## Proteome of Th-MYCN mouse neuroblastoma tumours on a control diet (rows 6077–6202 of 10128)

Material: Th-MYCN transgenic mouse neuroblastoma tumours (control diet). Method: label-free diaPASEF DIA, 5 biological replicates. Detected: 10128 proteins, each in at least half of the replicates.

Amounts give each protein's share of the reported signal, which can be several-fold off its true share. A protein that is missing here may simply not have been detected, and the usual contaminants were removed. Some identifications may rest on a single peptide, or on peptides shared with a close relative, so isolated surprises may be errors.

{"symbol": "Csnk1g1", "protein": "Casein kinase I isoform gamma-1", "amount (ppm)": 7.8, "detected in": "5/5"}
{"symbol": "Ccdc97", "protein": "Coiled-coil domain-containing protein 97", "amount (ppm)": 7.8, "detected in": "5/5"}
{"symbol": "Tmem87a", "protein": "Transmembrane protein 87A", "amount (ppm)": 7.8, "detected in": "5/5"}
{"symbol": "Cystm1", "protein": "Cysteine-rich and transmembrane domain-containing protein 1", "amount (ppm)": 7.8, "detected in": "5/5"}
{"symbol": "Haus8", "protein": "HAUS augmin-like complex subunit 8", "amount (ppm)": 7.8, "detected in": "5/5"}
{"symbol": "Fabp7", "protein": "Fatty acid-binding protein, brain", "amount (ppm)": 7.8, "detected in": "5/5"}
{"symbol": "Sting1", "protein": "Stimulator of interferon genes protein", "amount (ppm)": 7.8, "detected in": "5/5"}
{"symbol": "Aifm2", "protein": "Ferroptosis suppressor protein 1", "amount (ppm)": 7.8, "detected in": "5/5"}
{"symbol": "Usp34", "protein": "Ubiquitin carboxyl-terminal hydrolase 34", "amount (ppm)": 7.8, "detected in": "5/5"}
{"symbol": "Myo1g", "protein": "Unconventional myosin-Ig", "amount (ppm)": 7.8, "detected in": "5/5"}
{"symbol": "Ccnb2", "protein": "G2/mitotic-specific cyclin-B2", "amount (ppm)": 7.8, "detected in": "5/5"}
{"symbol": "Dock2", "protein": "Dedicator of cytokinesis protein 2", "amount (ppm)": 7.8, "detected in": "5/5"}
{"symbol": "Phactr4", "protein": "Phosphatase and actin regulator 4", "amount (ppm)": 7.8, "detected in": "5/5"}
{"symbol": "Slc30a6", "protein": "Zinc transporter 6", "amount (ppm)": 7.8, "detected in": "5/5"}
{"symbol": "Itga9", "protein": "Integrin alpha-9", "amount (ppm)": 7.8, "detected in": "5/5"}
{"symbol": "Cfp", "protein": "Properdin", "amount (ppm)": 7.8, "detected in": "5/5"}
{"symbol": "Tmem223", "protein": "Transmembrane protein 223", "amount (ppm)": 7.7, "detected in": "5/5"}
{"symbol": "Tspan7", "protein": "Tetraspanin-7", "amount (ppm)": 7.7, "detected in": "5/5"}
{"symbol": "Txndc15", "protein": "Thioredoxin domain-containing protein 15", "amount (ppm)": 7.7, "detected in": "5/5"}
{"symbol": "Mthfd2l", "protein": "Bifunctional methylenetetrahydrofolate dehydrogenase/cyclohydrolase 2, mitochondrial", "amount (ppm)": 7.7, "detected in": "5/5"}
{"symbol": "Cap2", "protein": "Adenylyl cyclase-associated protein 2", "amount (ppm)": 7.7, "detected in": "5/5"}
{"symbol": "Arhgap12", "protein": "Rho GTPase-activating protein 12", "amount (ppm)": 7.7, "detected in": "5/5"}
{"symbol": "Trarg1", "protein": "Trafficking regulator of GLUT4 1", "amount (ppm)": 7.7, "detected in": "5/5"}
{"symbol": "Ccdc137", "protein": "Coiled-coil domain-containing protein 137", "amount (ppm)": 7.7, "detected in": "5/5"}
{"symbol": "Zkscan1", "protein": "Zinc finger protein with KRAB and SCAN domains 1", "amount (ppm)": 7.7, "detected in": "5/5"}
{"symbol": "Pcdh1", "protein": "Protocadherin 1", "amount (ppm)": 7.7, "detected in": "5/5"}
{"symbol": "Ppp6r2", "protein": "Serine/threonine-protein phosphatase 6 regulatory subunit 2", "amount (ppm)": 7.7, "detected in": "5/5"}
{"symbol": "Fam117b", "protein": "Protein FAM117B", "amount (ppm)": 7.7, "detected in": "5/5"}
{"symbol": "Camk1", "protein": "Calcium/calmodulin-dependent protein kinase type 1", "amount (ppm)": 7.7, "detected in": "5/5"}
{"symbol": "Msrb2", "protein": "Methionine-R-sulfoxide reductase B2, mitochondrial", "amount (ppm)": 7.7, "detected in": "5/5"}
{"symbol": "Mtmr3", "protein": "Phosphatidylinositol-3,5-bisphosphate 3-phosphatase MTMR3", "amount (ppm)": 7.7, "detected in": "5/5"}
{"symbol": "Chm", "protein": "Rab proteins geranylgeranyltransferase component A", "amount (ppm)": 7.7, "detected in": "5/5"}
{"symbol": "Paxip1", "protein": "PAX-interacting protein 1", "amount (ppm)": 7.7, "detected in": "5/5"}
{"symbol": "Pex26", "protein": "Peroxisome assembly protein 26", "amount (ppm)": 7.7, "detected in": "5/5"}
{"symbol": "Sass6", "protein": "Spindle assembly abnormal protein 6 homolog", "amount (ppm)": 7.7, "detected in": "5/5"}
{"symbol": "Limd1", "protein": "LIM domain-containing protein 1", "amount (ppm)": 7.7, "detected in": "5/5"}
{"symbol": "Mgat4c", "protein": "Alpha-1,3-mannosyl-glycoprotein 4-beta-N-acetylglucosaminyltransferase C", "amount (ppm)": 7.7, "detected in": "4/5"}
{"symbol": "Dph6", "protein": "Diphthine--ammonia ligase", "amount (ppm)": 7.7, "detected in": "5/5"}
{"symbol": "Tmem120a", "protein": "Transmembrane protein 120A", "amount (ppm)": 7.7, "detected in": "5/5"}
{"symbol": "Frmd4b", "protein": "FERM domain-containing protein 4B", "amount (ppm)": 7.7, "detected in": "5/5"}
{"symbol": "Angel2", "protein": "Protein angel homolog 2", "amount (ppm)": 7.7, "detected in": "5/5"}
{"symbol": "Cd5l", "protein": "CD5 antigen-like", "amount (ppm)": 7.7, "detected in": "5/5"}
{"symbol": "Abcb10", "protein": "ATP-binding cassette sub-family B member 10, mitochondrial", "amount (ppm)": 7.7, "detected in": "5/5"}
{"symbol": "Sik3", "protein": "Serine/threonine-protein kinase SIK3", "amount (ppm)": 7.7, "detected in": "5/5"}
{"symbol": "Xkr7", "protein": "XK-related protein 7", "amount (ppm)": 7.7, "detected in": "5/5"}
{"symbol": "Ahdc1", "protein": "Transcription factor Gibbin", "amount (ppm)": 7.6, "detected in": "5/5"}
{"symbol": "Clvs1", "protein": "Clavesin-1", "amount (ppm)": 7.6, "detected in": "5/5"}
{"symbol": "Slc25a46", "protein": "Mitochondrial outer membrane protein SLC25A46", "amount (ppm)": 7.6, "detected in": "5/5"}
{"symbol": "Oscp1", "protein": "Protein OSCP1", "amount (ppm)": 7.6, "detected in": "5/5"}
{"symbol": "Hace1", "protein": "E3 ubiquitin-protein ligase HACE1", "amount (ppm)": 7.6, "detected in": "5/5"}
{"symbol": "Pigm", "protein": "GPI alpha-1,4-mannosyltransferase I, catalytic subunit", "amount (ppm)": 7.6, "detected in": "5/5"}
{"symbol": "Cldnd1", "protein": "Claudin domain-containing protein 1", "amount (ppm)": 7.6, "detected in": "5/5"}
{"symbol": "Strada", "protein": "STE20-related kinase adapter protein alpha", "amount (ppm)": 7.6, "detected in": "5/5"}
{"symbol": "Gna12", "protein": "Guanine nucleotide-binding protein subunit alpha-12", "amount (ppm)": 7.6, "detected in": "5/5"}
{"symbol": "Kptn", "protein": "KICSTOR complex protein kaptin", "amount (ppm)": 7.6, "detected in": "5/5"}
{"symbol": "Nars2", "protein": "Asparaginyl-tRNA synthetase", "amount (ppm)": 7.6, "detected in": "5/5"}
{"symbol": "Pusl1", "protein": "tRNA pseudouridine synthase-like 1", "amount (ppm)": 7.6, "detected in": "5/5"}
{"symbol": "Ralgps2", "protein": "Ras-specific guanine nucleotide-releasing factor RalGPS2", "amount (ppm)": 7.6, "detected in": "5/5"}
{"symbol": "Klhl9", "protein": "Kelch-like protein 9", "amount (ppm)": 7.6, "detected in": "5/5"}
{"symbol": "Slfn5", "protein": "Schlafen family member 5", "amount (ppm)": 7.6, "detected in": "5/5"}
{"symbol": "Rad51ap1", "protein": "RAD51-associated protein 1", "amount (ppm)": 7.6, "detected in": "5/5"}
{"symbol": "Recql4", "protein": "ATP-dependent DNA helicase Q4", "amount (ppm)": 7.6, "detected in": "5/5"}
{"symbol": "Fcf1", "protein": "rRNA-processing protein FCF1 homolog", "amount (ppm)": 7.6, "detected in": "5/5"}
{"symbol": "Gfer", "protein": "FAD-linked sulfhydryl oxidase ALR", "amount (ppm)": 7.6, "detected in": "5/5"}
{"symbol": "Fem1b", "protein": "Protein fem-1 homolog B", "amount (ppm)": 7.6, "detected in": "5/5"}
{"symbol": "Ano6", "protein": "Anoctamin-6", "amount (ppm)": 7.6, "detected in": "5/5"}
{"symbol": "Rb1", "protein": "Retinoblastoma-associated protein", "amount (ppm)": 7.6, "detected in": "5/5"}
{"symbol": "Cars2", "protein": "Probable cysteine--tRNA ligase, mitochondrial", "amount (ppm)": 7.6, "detected in": "5/5"}
{"symbol": "Ngly1", "protein": "Peptide-N(4)-(N-acetyl-beta-glucosaminyl)asparagine amidase", "amount (ppm)": 7.6, "detected in": "5/5"}
{"symbol": "Cxxc5", "protein": "CXXC-type zinc finger protein 5", "amount (ppm)": 7.6, "detected in": "5/5"}
{"symbol": "Pdpr", "protein": "Pyruvate dehydrogenase phosphatase regulatory subunit, mitochondrial", "amount (ppm)": 7.6, "detected in": "5/5"}
{"symbol": "Nudt19", "protein": "Acyl-coenzyme A diphosphatase NUDT19", "amount (ppm)": 7.6, "detected in": "5/5"}
{"symbol": "Sephs2", "protein": "Selenide, water dikinase 2", "amount (ppm)": 7.6, "detected in": "5/5"}
{"symbol": "Ranbp6", "protein": "Ran-binding protein 6", "amount (ppm)": 7.6, "detected in": "5/5"}
{"symbol": "Klhdc8b", "protein": "Kelch domain-containing protein 8B", "amount (ppm)": 7.6, "detected in": "5/5"}
{"symbol": "Scarb2", "protein": "Lysosome membrane protein 2", "amount (ppm)": 7.6, "detected in": "5/5"}
{"symbol": "Aldh3b1", "protein": "Aldehyde dehydrogenase family 3 member B1", "amount (ppm)": 7.6, "detected in": "5/5"}
{"symbol": "Tasor", "protein": "Protein TASOR", "amount (ppm)": 7.6, "detected in": "5/5"}
{"symbol": "Rab31", "protein": "Ras-related protein Rab-31", "amount (ppm)": 7.6, "detected in": "5/5"}
{"symbol": "Gnpnat1", "protein": "Glucosamine 6-phosphate N-acetyltransferase", "amount (ppm)": 7.5, "detected in": "5/5"}
{"symbol": "Tceal3", "protein": "Transcription elongation factor A protein-like 3", "amount (ppm)": 7.5, "detected in": "5/5"}
{"symbol": "Tap1", "protein": "Antigen peptide transporter 1", "amount (ppm)": 7.5, "detected in": "5/5"}
{"symbol": "Sypl1", "protein": "Synaptophysin-like protein 1", "amount (ppm)": 7.5, "detected in": "5/5"}
{"symbol": "Cwf19l2", "protein": "CWF19-like protein 2", "amount (ppm)": 7.5, "detected in": "5/5"}
{"symbol": "B3galnt1", "protein": "UDP-GalNAc:beta-1,3-N-acetylgalactosaminyltransferase 1", "amount (ppm)": 7.5, "detected in": "5/5"}
{"symbol": "Igkv14-111", "protein": "Ig kappa chain V-V region L6", "amount (ppm)": 7.5, "detected in": "5/5"}
{"symbol": "Itfg1", "protein": "T-cell immunomodulatory protein", "amount (ppm)": 7.5, "detected in": "5/5"}
{"symbol": "Peg3", "protein": "Paternally-expressed gene 3 protein", "amount (ppm)": 7.5, "detected in": "5/5"}
{"symbol": "Phf21a", "protein": "PHD finger protein 21A", "amount (ppm)": 7.5, "detected in": "5/5"}
{"symbol": "Ppbp", "protein": "Chemokine subfamily B Cys-X-Cys", "amount (ppm)": 7.5, "detected in": "5/5"}
{"symbol": "Acbd5", "protein": "Acyl-CoA-binding domain-containing protein 5", "amount (ppm)": 7.5, "detected in": "5/5"}
{"symbol": "Taf10", "protein": "Transcription initiation factor TFIID subunit 10", "amount (ppm)": 7.5, "detected in": "5/5"}
{"symbol": "Copz2", "protein": "Coatomer subunit zeta-2", "amount (ppm)": 7.5, "detected in": "5/5"}
{"symbol": "Proser1", "protein": "Proline and serine-rich protein 1", "amount (ppm)": 7.5, "detected in": "5/5"}
{"symbol": "Pan3", "protein": "PAN2-PAN3 deadenylation complex subunit Pan3", "amount (ppm)": 7.5, "detected in": "5/5"}
{"symbol": "Pole4", "protein": "DNA polymerase epsilon subunit 4", "amount (ppm)": 7.5, "detected in": "5/5"}
{"symbol": "Gsdme", "protein": "Gasdermin-E", "amount (ppm)": 7.5, "detected in": "5/5"}
{"symbol": "Malsu1", "protein": "Mitochondrial assembly of ribosomal large subunit protein 1", "amount (ppm)": 7.5, "detected in": "5/5"}
{"symbol": "Noa1", "protein": "Nitric oxide-associated protein 1", "amount (ppm)": 7.5, "detected in": "5/5"}
{"symbol": "Atp6v0d2", "protein": "V-type proton ATPase subunit d 2", "amount (ppm)": 7.5, "detected in": "5/5"}
{"symbol": "Ubap1", "protein": "Ubiquitin-associated protein 1", "amount (ppm)": 7.5, "detected in": "5/5"}
{"symbol": "Sin3b", "protein": "Paired amphipathic helix protein Sin3b", "amount (ppm)": 7.5, "detected in": "5/5"}
{"symbol": "Cd300ld3", "protein": "CMRF35-like molecule 3", "amount (ppm)": 7.5, "detected in": "5/5"}
{"symbol": "B4galt1", "protein": "Beta-1,4-galactosyltransferase 1", "amount (ppm)": 7.5, "detected in": "5/5"}
{"symbol": "Mapk8ip1", "protein": "C-Jun-amino-terminal kinase-interacting protein 1", "amount (ppm)": 7.5, "detected in": "5/5"}
{"symbol": "Arhgap21", "protein": "Rho GTPase-activating protein 21", "amount (ppm)": 7.5, "detected in": "5/5"}
{"symbol": "Pou2f2", "protein": "POU domain, class 2, transcription factor 2", "amount (ppm)": 7.5, "detected in": "5/5"}
{"symbol": "Afap1", "protein": "Actin filament-associated protein 1", "amount (ppm)": 7.5, "detected in": "5/5"}
{"symbol": "Serpinb6b", "protein": "NK13", "amount (ppm)": 7.5, "detected in": "5/5"}
{"symbol": "Hdac5", "protein": "Histone deacetylase", "amount (ppm)": 7.5, "detected in": "5/5"}
{"symbol": "Lrrc25", "protein": "Leucine-rich repeat-containing protein 25", "amount (ppm)": 7.5, "detected in": "5/5"}
{"symbol": "Gm49368", "protein": "Predicted gene, 49368", "amount (ppm)": 7.5, "detected in": "5/5"}
{"symbol": "Srrm3", "protein": "Serine/arginine repetitive matrix protein 3", "amount (ppm)": 7.4, "detected in": "5/5"}
{"symbol": "Smad5", "protein": "Mothers against decapentaplegic homolog 5", "amount (ppm)": 7.4, "detected in": "5/5"}
{"symbol": "Znf414", "protein": "Zinc finger protein 414", "amount (ppm)": 7.4, "detected in": "5/5"}
{"symbol": "Urgcp", "protein": "Up-regulator of cell proliferation", "amount (ppm)": 7.4, "detected in": "5/5"}
{"symbol": "Leng1", "protein": "Leukocyte receptor cluster member 1 homolog", "amount (ppm)": 7.4, "detected in": "5/5"}
{"symbol": "Crtc3", "protein": "CREB-regulated transcription coactivator 3", "amount (ppm)": 7.4, "detected in": "5/5"}
{"symbol": "Ifrd1", "protein": "Interferon-related developmental regulator 1", "amount (ppm)": 7.4, "detected in": "5/5"}
{"symbol": "Btg1", "protein": "Protein BTG1", "amount (ppm)": 7.4, "detected in": "5/5"}
{"symbol": "Nxf3", "protein": "Tip-associated protein", "amount (ppm)": 7.4, "detected in": "5/5"}
{"symbol": "Msl2", "protein": "E3 ubiquitin-protein ligase MSL2", "amount (ppm)": 7.4, "detected in": "5/5"}
{"symbol": "Dtnb", "protein": "Dystrobrevin beta", "amount (ppm)": 7.4, "detected in": "5/5"}
{"symbol": "Alkbh6", "protein": "Probable RNA/DNA demethylase ALKBH6", "amount (ppm)": 7.4, "detected in": "5/5"}
{"symbol": "Med7", "protein": "Mediator of RNA polymerase II transcription subunit 7", "amount (ppm)": 7.4, "detected in": "5/5"}
{"symbol": "Mettl21A", "protein": "Protein N-lysine methyltransferase METTL21A", "amount (ppm)": 7.4, "detected in": "4/5"}